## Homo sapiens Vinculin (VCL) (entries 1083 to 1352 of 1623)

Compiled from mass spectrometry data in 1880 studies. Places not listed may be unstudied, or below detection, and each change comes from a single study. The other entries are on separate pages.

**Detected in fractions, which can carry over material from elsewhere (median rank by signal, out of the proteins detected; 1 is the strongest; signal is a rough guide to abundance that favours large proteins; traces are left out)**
- MRC-5 cells, extracellular vesicles: #95 of 830 (1 study)
- cardiac progenitor cells, extracellular vesicles: #110 of 1100 (1 study)
- H3255 cells, culture medium: #96 of 840 (1 study)
- neutrophils, neutrophil extracellular traps: #68 of 400 (2 studies, 47 to 89)
- LoVo cells, extracellular vesicles: #150 of 2000 (1 study)
- LNCaP cells, extracellular vesicles: #220 of 3800 (1 study)
- HCT116 cells, culture medium: #180 of 2400 (2 studies, 140 to 220)
- AGS cells, extracellular vesicles (Homo sapiens with Helicobacter pylori): #140 of 1600 (1 study)
- keratinocytes, culture medium: #140 of 1400 (2 studies, 110 to 160)
- stomach, ultrafiltrate fraction (<10 kDa): #75 of 410 (1 study)
- HEK293T cells, FUS droplets: #180 of 2400 (1 study)
- SiHa cells, cytoplasm: #170 of 2200 (1 study)
- JEG-3 cells, extracellular vesicles: #150 of 1600 (1 study)
- C-33 A cells, cytoplasm: #180 of 2300 (1 study)
- JEG-3 cells, extracellular vesicles (Homo sapiens with Zika virus): #160 of 1600 (1 study)
- OE21 cells, culture medium: #140 of 1200 (1 study)
- adipose-derived mesenchymal stromal cells, culture medium: #120 of 870 (4 studies, 72 to 250)
- HUVEC, extracellular matrix deposit: #160 of 1700 (1 study)
- MDA-MB-231 cells, extracellular vesicles: #170 of 1900 (5 studies, 70 to 560)
- blood plasma, HDL: #55 of 200 (1 study)
- glioma cells, extracellular vesicles: #120 of 980 (1 study)
- pancreatic cancer cell lines, cell surface: #240 of 3600 (1 study)
- KU812 cells, RNA-binding proteome: #150 of 1400 (1 study)
- glomerulus, extracellular matrix-enriched fraction: #130 of 1100 (1 study)
- BxPC-3 cells, culture medium: #200 of 2600 (1 study)
- fibroblasts, mitochondria: #200 of 2300 (1 study)
- breast adipose tissue, extracellular vesicles: #190 of 2300 (1 study)
- U937 cells, culture medium: #190 of 2100 (1 study)
- pancreatic cancer cells, culture medium: #150 of 1300 (1 study)
- liver, low-speed pellet: #250 of 3600 (1 study)
- RKO cells, culture medium: #200 of 2200 (1 study)
- bone marrow mesenchymal stem cells, culture medium: #120 of 760 (2 studies, 51 to 180)
- C91/PL cells, virions (Homo sapiens with Human T-lymphotropic virus 1): #200 of 2100 (1 study)
- HEK293T cells, extracellular vesicles: #250 of 3400 (2 studies, 68 to 430)
- AGS cells, extracellular vesicles: #160 of 1400 (1 study)
- A549 cells, cytosol (Homo sapiens with Influenza A virus): #68 of 240 (1 study)
- hippocampus, RIPA buffer extract: #280 of 4200 (1 study)
- A549 cells, cytosol: #68 of 240 (1 study)
- Capan-2 cells, culture medium: #100 of 560 (1 study)
- retinal pigment epithelium, mitochondria-enriched fraction: #280 of 4100 (1 study)
- saliva, extracellular vesicles: #150 of 1100 (1 study)
- K562 cells, lysosomes: #270 of 3700 (1 study)
- CD138+ myeloma plasma cells, cell surface: #100 of 510 (1 study)
- omentum, extracellular matrix: #120 of 730 (1 study)
- K562 cells, extracellular vesicles: #190 of 1700 (2 studies, 160 to 220)
- spinal microtissues, culture medium: #130 of 830 (1 study)
- breast fibroblasts, extracellular vesicles: #200 of 1900 (1 study)
- spinal cord, synaptoneurosomes: #340 of 5500 (1 study)
- 786-O cells, extracellular vesicles: #120 of 690 (1 study)
- PLB-985 cells, extracellular vesicles (Homo sapiens with Aspergillus fumigatus): #180 of 1500 (1 study)
- adipocytes, mitochondria: #210 of 2000 (1 study)
- HCC4018 cells, culture medium: #180 of 1500 (1 study)
- naive pluripotent stem cells, chromatin: #360 of 5600 (1 study)
- fibroblasts, mitochondria-enriched membranes: #260 of 3100 (1 study)
- OVCAR-8 cells, cell surface: #170 of 1300 (1 study)
- keratinocytes, integrin adhesion complexes: #190 of 1500 (1 study)
- RPE1 cells, chromatin: #330 of 4600 (1 study)
- pancreatic cancer stem cells, culture medium: #180 of 1400 (1 study)
- HFFF-TERT fibroblasts, cell surface: #210 of 1900 (2 studies, 130 to 290)
- SW480 cells, culture medium: #300 of 3700 (2 studies)
- breast cancer bone metastatic cells, Dact1 condensates: #160 of 1100 (1 study)
- HCT116 cells, extracellular vesicles: #220 of 1800 (1 study)
- fibroblasts, virions (human cytomegalovirus with Homo sapiens): #100 of 400 (1 study)
- PLB-985 cells, extracellular vesicles: #200 of 1500 (1 study)
- aortic valve, core matrisome extract: #140 of 740 (1 study)
- A431 cells, culture medium: #170 of 1100 (1 study)
- adipose-derived stem cells, culture medium: #140 of 700 (1 study)
- gastric mucus, mucus: #160 of 970 (1 study)
- RPE1 cells, DNA-protein cross-links: #240 of 2200 (1 study)
- A549 cells, late endosomes (Homo sapiens with Influenza A virus): #440 of 7200 (1 study)
- cerebral cortex, synaptoneurosomes: #380 of 5400 (1 study)
- LN-18 cells, culture medium: #120 of 510 (1 study)
- placenta, culture medium: #120 of 490 (1 study)
- white matter, extracellular vesicles: #320 of 3500 (1 study)
- Kelly cells, culture medium: #140 of 690 (1 study)
- Caco-2 cells, culture medium: #250 of 2200 (1 study)
- MDA-MB-231 cells, perchloric acid-soluble fraction: #130 of 540 (1 study)
- liver, mitochondria: #120 of 480 (1 study)
- kidney organoids, cellular fraction: #360 of 4100 (1 study)
- colorectal cancer organoids, culture medium: #340 of 3700 (1 study)
- HT-29 cells, culture medium: #260 of 2200 (1 study)
- CD14+ monocytes, cell surface: #120 of 500 (1 study)
- bronchial epithelial cells, apical secretome: #130 of 500 (1 study)
- kidney tubulointerstitium, extracellular matrix-enriched fraction: #220 of 1500 (1 study)
- Expi293F cells, extracellular vesicles: #310 of 2900 (1 study)
- blood plasma, depleted of abundant proteins: #180 of 1000 (13 studies, middle half 120 to 230)
- Caco-2 cells, extracellular vesicles: #240 of 1700 (1 study)
- umbilical vein endothelial cells, mitochondria (Homo sapiens with Acinetobacter baumannii): #300 of 2600 (1 study)
- NCI-H2081 cells, culture medium: #220 of 1400 (1 study)
- BEAS-2B cells, cytoplasm: #360 of 3800 (1 study)
- HT-29 cells, extracellular vesicles: #290 of 2300 (1 study)
- HEK293F cells, cytoplasm: #470 of 5700 (1 study)
- THP-1 cells, culture medium: #270 of 2000 (1 study)
- kidney machine perfusate, depleted of abundant proteins: #150 of 600 (1 study)
- KG-1a cells, SMA-resistant membranes: #320 of 2700 (1 study)
- A3.01 cells, extracellular vesicles: #170 of 770 (1 study)
- foreskin fibroblasts, nucleus: #420 of 4500 (1 study)
- SW480 cells, extracellular vesicles: #250 of 1600 (2 studies, 220 to 280)
- HaCaT cells, culture medium: #220 of 1200 (2 studies, 120 to 320)
- HCT116 cells, membranes: #390 of 3800 (1 study)
- retina, RIPA buffer extract: #430 of 4600 (1 study)
- amniotic fluid, depleted of abundant proteins (Homo sapiens with Human cytomegalovirus): #200 of 960 (1 study)
- MIA PaCa-2 cells, membranes: #310 of 2300 (1 study)
- MDA-MB-231 cells, membranes: #430 of 4300 (1 study)
- HEK293F cells, cytosol: #350 of 2900 (1 study)
- seminal plasma, extracellular vesicles: #310 of 2200 (1 study)
- urine, extracellular vesicles: #230 of 1200 (2 studies, 86 to 380)
- ASC52telo cells, extracellular vesicles: #400 of 3700 (1 study)
- wound fluid, peptide fraction (<30 kDa filtrate): #190 of 840 (1 study)
- NCI-H358 tumoroids, extracellular matrix extract: #340 of 2500 (1 study)
- ARPE-19 cells, extracellular vesicles: #280 of 1700 (1 study)
- MDA-MB-231 cells, nucleus: #460 of 4600 (1 study)
- bone marrow, extracellular vesicles: #210 of 950 (1 study)
- MRC-5 cells, membranes: #290 of 1800 (2 studies, 25 to 560)
- skin fibroblasts, extracellular vesicles: #160 of 520 (1 study)
- A549 cells, early endosomes (Homo sapiens with Influenza A virus): #600 of 7400 (1 study)
- induced pluripotent stem cells, mitochondria-enriched membranes: #410 of 3300 (1 study)
- glioblastoma cells, mitochondria-associated membranes: #630 of 7500 (1 study)
- trophectoderm stem cells, nanovesicles: #330 of 2100 (1 study)
- MCF7 cells, cytosol: #210 of 810 (1 study)
- BLaER1 cells, chromatin: #510 of 4800 (1 study)
- kidney organoids, extracellular matrix: #440 of 3500 (1 study)
- brain microvascular endothelial cells, extracellular vesicles (Homo sapiens with Escherichia coli): #260 of 1200 (1 study)
- MHCC97L cells, culture medium: #250 of 1100 (1 study)
- blood serum, depleted of abundant proteins: #250 of 1100 (3 studies, 160 to 320)
- iPSC-derived motor neurons, synaptosomes: #440 of 3300 (1 study)
- skin, amyloid fibril extract: #330 of 1900 (1 study)
- COLO 205 cells, culture medium: #380 of 2200 (1 study)
- Huh7 cells, nucleus: #520 of 4200 (1 study)
- COLO 205 cells, extracellular vesicles: #370 of 2100 (1 study)
- HEK293T cells, culture medium: #320 of 1600 (1 study)
- retina, lysis buffer extract: #550 of 4400 (1 study)
- angular gyrus, sarkosyl-insoluble fraction: #720 of 7500 (1 study)
- breast cancer cell lines, culture medium: #350 of 1500 (1 study)
- HCT116 cells, nucleus: #550 of 3500 (3 studies, 540 to 790)
- T47D cells, mitochondria: #420 of 2100 (1 study)
- umbilical vein endothelial cells, mitochondria: #500 of 2900 (1 study)
- N/TERT keratinocytes, cell surface: #520 of 2800 (1 study)
- U2OS cells, microtubule-enriched residue: #520 of 2800 (1 study)
- endothelial cells, extracellular vesicles: #330 of 1100 (1 study)
- lung, extracellular vesicles: #430 of 1800 (1 study)
- MDA-MB-231 cells, mitochondria: #460 of 2100 (1 study)
- angular gyrus, Sarkosyl-soluble fraction: #650 of 4000 (1 study)
- lung, insoluble fraction: #380 of 1400 (1 study)
- Ewing sarcoma xenograft tumors, plasma membrane (Homo sapiens with Mus musculus): #440 of 1800 (1 study)
- U2OS cells, nucleus: #570 of 3100 (1 study)
- MCF-12F cells, mitochondria: #500 of 2100 (1 study)
- pancreatic cancer cell lines, nucleus: #580 of 2800 (1 study)
- HEK293T cells, lysosomes: #590 of 2700 (1 study)
- U2OS cells, mitochondria: #530 of 2100 (1 study)
- brain, sarkosyl-insoluble fraction: #580 of 2500 (1 study)
- BEAS-2B cells, nucleus: #720 of 3600 (1 study)
- hippocampus, lysis buffer extract: #810 of 4300 (1 study)
- liver, RIPA-soluble fraction: #580 of 2200 (1 study)
- ascites, extracellular vesicles: #670 of 2900 (1 study)
- MDS-L cells, nucleus: #610 of 2400 (1 study)
- 16HBE14o- cells, microvesicles (Homo sapiens with Mycobacteroides abscessus): #860 of 4500 (1 study)
- IMR-90 cells, insoluble fraction: #1100 of 7300 (1 study)
- HD-MB03 cells, nucleus: #620 of 2200 (1 study)
- myoblasts, membranes: #750 of 3000 (1 study)
- iPSC-derived cardiac fibroblast matrix, decellularized extracellular matrix: #1100 of 5700 (1 study)
- U2OS cells, mitochondria-enriched membranes: #900 of 3900 (1 study)
- plasma cells, cell surface: #860 of 3500 (1 study)
- SH-SY5Y cells, mitochondria: #800 of 3000 (1 study)
- liver, microsomes: #930 of 3800 (1 study)
- 16HBE14o- cells, microvesicles: #940 of 3800 (1 study)
- H1299 cells, nuclear inclusions: #900 of 3300 (1 study)
- Jurkat cells, extracellular vesicles: #1200 of 4600 (1 study)
- engineered vascular tissue, ECM-enriched extract (guanidine): #1700 of 7800 (1 study)
- HEK293 cells, mitochondria: #1400 of 5200 (4 studies, 690 to 2000)

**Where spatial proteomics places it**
- cytosol: U2OS cells, HFFF2 cells, HEK293 cells, SGBS adipocytes, SGBS preadipocytes, THP-1 cells, iNeurons, HaCaT cells, CFBE41o- cells, A549 cells
- cytoplasm: MRC-5 cells, fibroblasts, HCT116 cells

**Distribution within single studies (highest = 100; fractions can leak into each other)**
- kidney cancer cell lines 100, soft tissue cancer cell lines 69, pleura cancer cell lines 68, central nervous system cancer cell lines 57, down to haematopoietic and lymphoid cancer cell lines 24
- HCC1187 cells 100, BT-549 cells 91, SK-BR-3 cells 71, HCC1954 cells 70, down to MCF7 cells 36
- CAL-51 cells 100, HCC1143 cells 83, BT-20 cells 78, MDA-MB-157 cells 64, down to MCF7 cells 33
- HCC2157 cells 100, BT-549 cells 93, MDA-MB-231 cells 92, MDA-MB-468 cells 74, down to MDA-MB-453 cells 48
- induced pluripotent stem cells 100, neural progenitor cells 39, cortical neurons 7
- hepatic stellate cells 100, liver sinusoidal endothelial cells 56, Kupffer cells 43, hepatocytes 17
- induced pluripotent stem cells 100, HT-29 cells 24, RKO cells 17
- MM1 cells 100, ME-1 cells 90, PL-21 cells 83, Mono-Mac-6 cells 68, down to HL-60 cells 15
- RPMI-7951 cells 100, SH-4 cells 47, A375 cells 30, G-361 cells 29, down to SK-MEL-1 cells 17
- RCH-ACV cells 100, Kasumi-2 cells 92, HAL-01 cells 80, SEM cells 77, down to DND-41 cells 19
- foreskin fibroblasts 100, embryonic stem cells 42, 2102Ep cells 29
- HFE cells 100, MKN cells 78, NUGC cells 39
- fractions of trophectoderm stem cells: extracellular vesicles 100, whole 74, nanovesicles 6
- CAL-33 cells 100, SK-N-AS cells 62, HEK293T cells 62, Jurkat cells 2
- adipocytes 100, white adipose tissue 84, stromal vascular fraction 43
- RPE1 cells 100, U2OS cells 25, HCT116 cells 19, HEK293T cells 14
- HLF cells 100, SNU-387 cells 71, HLE cells 58, HuH-6 cells 44, down to Hep3B cells 15
- LPS141 cells 100, BLM cells 81, NCI-H1975 cells 80, K562 cells 70, down to Jurkat cells 5
- PANC-1 cells 100, SW1990 cells 66, Panc 10.05 cells 60, HPAC cells 55, down to AsPC-1 cells 45
- A549 cells 100, GAMG cells 75, U2OS cells 39, K562 cells 32, down to Jurkat cells 4
- HLF cells 100, SNU-387 cells 71, HLE cells 58, Huh-6 cells 45, down to Hep3B cells 15
- NCI-H23 cells culture medium 100, NCI-H1975 cells culture medium 88, NCI-H1437 cells culture medium 42
- astrocytes 100, GIN31 cells 57, GIN28 cells 47, GIN8 cells 40
- astrocytes membranes 100, GIN28 cells membranes 67, GIN31 cells membranes 53, GIN8 cells membranes 49
- SK-OV-3 cells 100, KURAMOCHI cells 92, A2780 cells 72, NIH:OVCAR-3 cells 55, down to JHOC-5 cells 28
- gastric tumor stroma 100, gastric tumor tissue immune cells 11, gastric tumor tissue 11
- fractions of neural stem cells: cytosol 100, whole 97, nucleus 32
- K562 cells 100, MOLM-16 cells 36, NOMO-1 cells 33
- BT-549 cells 100, MDA-MB-231 cells 94, MCF10A cells 48
- fractions of HEK293T cells: microsomes 100, whole 96, REEP5-positive ER membrane vesicles 47
- fractions of aorta: whole extract 100, anion exchange late peak 44, anion exchange early peak 42
- fractions of aorta: whole extract 100, heparin cation exchange peak 64, anion exchange late peak 25
- fractions of MDA-MB-231 cells: large extracellular vesicles 100, motile vesicles 63, blebbisomes 52, small extracellular vesicles 26

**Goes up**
- human 22Rv1 prostate cancer cells | PeS-9 (4 µM, 48 h) vs DMSO vehicle | 1.5x (n=3)
- human A375 melanoma cells | BRAF inhibitor-resistant vs sensitive A375 cells | 1.6x (n=3)
- human A673 Ewing sarcoma cells with doxycycline-inducible EWSR1-FLI1 shRNA | doxycycline-induced EWSR1-FLI1 knockdown vs untreated | 1.7x (n=3)
- extracellular vesicles isolated from human amniotic fluid | term vs second trimester gestation | 1.7x (n=6)
- human ASC/TERT1 adipose-derived mesenchymal stem cells carrying an empty vector | osteogenic induction for 14 days vs growth medium (day 0), mock control cells | 1.8x (n=3)
- human ASC/TERT1 adipose-derived mesenchymal stem cells carrying a control shRNA vector | osteogenic induction for 14 days vs growth medium (day 0), control shRNA cells | 1.7x (n=3)
- blood plasma fractions of elderly patients after depletion of abundant proteins | activated platelet-rich plasma vs platelet-poor plasma | 17x (n=32)
- serum of patients undergoing elective major surgery | first postoperative day vs before surgery | 2x (n=20)
- human BT-549 breast cancer cells vs human MCF-10A breast epithelial cells | BT-549 triple-negative breast cancer cells vs non-tumorigenic MCF-10A cells | 2.1x (n=9)
- human Calu-3 cells | SARS-CoV-2 infection (24 h) vs mock | 2.2x (n=3)
- cerebrospinal fluid from human donors | 0.1% blood spike-in vs no blood | 2.7x (n=4)
- cerebrospinal fluid from human patients | subarachnoid hemorrhage vs control | 1.8x (n=4)
- human CHLA-10 Ewing sarcoma cells with doxycycline-inducible EWSR1-FLI1 shRNA | doxycycline-induced EWSR1-FLI1 knockdown vs untreated | 1.6x (n=3)
- human CHLA-25 Ewing sarcoma cells with doxycycline-inducible EWSR1-ERG shRNA | doxycycline-induced EWSR1-ERG knockdown vs untreated | 1.7x (n=3)
- secreted proteins in serum-free culture supernatant of primary human dermal fibroblasts | P2 + P5 peptides vs untreated | quantified only in P2+P5 peptides (n=3)
- FACS-sorted erythroid cells from in vitro differentiation of human CD34+ hematopoietic stem and progenitor cells | orthochromatic stage vs polychromatophilic stage | 2.8x (n=4)
- esophageal biopsies from humans | Barrett's esophagus vs normal esophagus | 2.9x (n=5)
- human EW-1 Ewing sarcoma cells with doxycycline-inducible EWSR1-FLI1 shRNA | doxycycline-induced EWSR1-FLI1 knockdown vs untreated | 2.1x (n=3)
- human EW-22 Ewing sarcoma cells with doxycycline-inducible EWSR1-FLI1 shRNA | doxycycline-induced EWSR1-FLI1 knockdown vs untreated | 1.6x (n=3)
- human EW-3 Ewing sarcoma cells with doxycycline-inducible EWSR1-ERG shRNA | doxycycline-induced EWSR1-ERG knockdown vs untreated | 1.8x (n=3)
- human EW-7 Ewing sarcoma cells with doxycycline-inducible EWSR1-FLI1 shRNA | doxycycline-induced EWSR1-FLI1 knockdown vs untreated | 2.8x (n=3)
- frontal cortex tissue homogenates from human donors | cerebral amyloid angiopathy vs non-demented controls (Braak 0-3) | 1.5x (n=5)
- human HCC827 lung adenocarcinoma cells | gefitinib-resistant HCC827/GR vs parental HCC827 | 1.6x (n=3)
- human HEK293 cells | ATP5F1B knockout vs wild type | 1.7x (n=3)
- extracellular vesicles from human HEK-293T cells | TSPAN2 overexpression vs CD63 overexpression | 1.7x (n=3)
- lysosomes purified from human HEK293T cells | LYSET knockout vs wild type | 1.5x (n=3)
- culture medium of differentiated human HepaRG cells | 10 µM tebufenpyrad (24 h) vs DMSO solvent control | 2.1x (n=3)
- human HL-60 acute myeloid leukemia cells | venetoclax-azacitidine resistant subline vs parental | 3.2x (n=4)
- human HL-60 cells | ATRA (10 µM, 72 h) vs no ATRA, wild type | 1.7x (n=2)
- human hTERT RPE-1 retinal pigment epithelial cells | ionizing radiation-induced senescence vs proliferating cells | 2.3x (n=4)
- human Huh7.5 hepatoma cells transduced with lentivirus | Zika virus infection vs mock, in empty-vector control cells | 1.8x (n=4)
- human Huh7.5 hepatoma cells transduced with lentivirus | dengue virus 2 infection vs mock, in empty-vector control cells | 1.7x (n=5)
- human imBMEP-A immortalized bone marrow erythroid progenitor cells | day 7 vs day 0 of differentiation | 7.2x (n=8)
- decellularized extracellular matrix deposited by iPSC-derived cardiac fibroblasts | pro-fibrotic conditions (no bFGF, higher seeding density) vs control (bFGF) | 5.4x (n=3)
- human iPSC-derived cardiomyocytes | day 60 vs day 5 of maturation, wild type | 3.3x (n=3)
- human iPSC-derived cardiomyocytes | day 60 vs day 5 of maturation, cTnC D65A mutant | 3.6x (n=3)
- human K029A melanoma cells | chronic BRAF-inhibitor resistant vs parental, both DMSO-treated | 1.8x (n=3)
- human K562 cells with SNORD127 gene inactivated | PMA vs untreated, in SNORD127-inactivated cells | 2x (n=3)
- human K562 cells with SNORD98 gene inactivated | PMA vs untreated, in SNORD98-inactivated cells | 2.1x (n=4)
- human K562 cells with SNORD91A gene inactivated | PMA vs untreated, in SNORD91A-inactivated cells | 1.9x (n=4)
- lysosomes isolated by Lyso-IP from human K562 CRISPRi cells (total lysosomal extract) | ATP6V1E1 knockdown vs non-targeting control | 2.3x (n=3)
- kidney organoids differentiated from human induced pluripotent stem cells | day 34 vs day 22 of differentiation | 1.8x (n=3)
- RIPA-soluble protein fraction of human liver tissue | severe alcohol-related hepatitis vs healthy liver | 2.9x (n=11)
- RIPA-soluble protein fraction of human liver tissue | alcohol-related cirrhosis vs healthy liver | 2.6x (n=11)
- human LNCaP cells grown in charcoal-stripped serum medium | 10 nM R1881 vs ethanol vehicle | 2.1x (n=3)
- human MCF10A cells | TGF-β1 (10 days) vs untreated | 1.5x (n=2)
- human MCF-7 breast cancer cells | FGF2 (24 h) vs control | 1.7x (n=3)
- human MCF7 breast cancer cells | tamoxifen-resistant (TAMR) vs parental, both serum-starved and unstimulated | 1.7x (n=3)
- human MDA-MB-231 breast cancer cells | palbociclib (7 days) vs DMSO, serum-free medium for the last 24 h | 1.3x (n=3)
- serum-free culture medium of human MDA-MB-231 breast cancer cells | palbociclib (7 days) vs DMSO | 1.4x (n=3)
- human MDA-MB-231 breast cancer cells vs human MCF-10A breast epithelial cells | MDA-MB-231 triple-negative breast cancer cells vs non-tumorigenic MCF-10A cells | 2x (n=9)
- human MHH-ES-1 Ewing sarcoma cells with doxycycline-inducible EWSR1-FLI1 shRNA | doxycycline-induced EWSR1-FLI1 knockdown vs untreated | 2.6x (n=3)
- human MM.1S multiple myeloma cells | pomalidomide (24 h) vs DMSO | 1.5x (n=2)
- human MM.1S multiple myeloma cells | YKL-06-102 (24 h) vs DMSO | 1.4x (n=2)
- human MO3.13 oligodendroglial cell line | PMA vs untreated | 1.5x (n=3)
- formalin-fixed paraffin-embedded pancreas tissue from people | pancreatic ductal adenocarcinoma vs normal | 2.6x (n=9)
- pancreatic cells differentiated in vitro from human embryonic stem cell line HUES8 | day 59 duct-like organoids vs day 13 pancreatic progenitors | 1.3x (n=3)
- human PC3 prostate cancer cells vs human RWPE-1 benign prostate epithelial cells | PC3 prostate cancer cells vs benign RWPE-1 cells, both in MEM | 6.4x (n=3)
- human POE Ewing sarcoma cells with doxycycline-inducible EWSR1-FLI1 shRNA | doxycycline-induced EWSR1-FLI1 knockdown vs untreated | 2.1x (n=3)
- human RC-K8 lymphoma cell clones | ZNF217 knockout vs wild type | 1.3x (n=4)
- human RD-ES Ewing sarcoma cells with doxycycline-inducible EWSR1-FLI1 shRNA | doxycycline-induced EWSR1-FLI1 knockdown vs untreated | 1.7x (n=3)
- human RH-1 Ewing sarcoma cells with doxycycline-inducible EWSR1-FLI1 shRNA | doxycycline-induced EWSR1-FLI1 knockdown vs untreated | 1.6x (n=3)
- right ventricular myocardium of human hearts | HFrEF without right ventricular dysfunction vs non-failing donor hearts | 1.6x (n=10)
- right ventricular myocardium of human hearts | HFrEF with right ventricular dysfunction vs non-failing donor hearts | 2.2x (n=10)
- human RPE1 cells arrested in G1 with palbociclib | palbociclib 6 days vs 2 days | 1.7x (n=3)